**Trypanosoma cruzi Aminopeptidase (TCDM_00251)**

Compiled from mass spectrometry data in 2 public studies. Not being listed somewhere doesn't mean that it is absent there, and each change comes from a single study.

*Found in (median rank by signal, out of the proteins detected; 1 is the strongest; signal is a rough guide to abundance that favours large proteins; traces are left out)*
• cultured cells (Trypanosoma cruzi with Rattus norvegicus) [#130 of 3100 (1 study)]
• cultured cells [#300 of 3400 (2 studies, 270 to 320)]

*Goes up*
• amastigotes vs epimastigotes — Trypanosoma cruzi Sylvio X10 amastigotes purified from infected H9-C2 cardiomyocyte cultures vs Trypanosoma cruzi Sylvio X10 epimastigotes from axenic culture — 2x (n=4)
• cell-derived trypomastigotes vs epimastigotes — Trypanosoma cruzi Sylvio X10 cell culture-derived trypomastigotes from infected H9-C2 cardiomyocyte cultures vs Trypanosoma cruzi Sylvio X10 epimastigotes from axenic culture — 1.6x (n=4)